Title: Chaetomium thermophilum CTHT_0031770 (Uncharacterized protein)

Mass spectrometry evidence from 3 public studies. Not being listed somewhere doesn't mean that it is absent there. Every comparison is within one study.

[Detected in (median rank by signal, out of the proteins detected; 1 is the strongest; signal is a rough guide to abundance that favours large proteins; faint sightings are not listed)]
cultured cells: #120 of 5000 (1 study)
mycelium: #1500 of 3700 (1 study)

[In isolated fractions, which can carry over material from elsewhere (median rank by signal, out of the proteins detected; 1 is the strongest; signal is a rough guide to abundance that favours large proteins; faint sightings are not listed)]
cultured cells, high-molecular-weight SEC fractions: #810 of 3000 (1 study)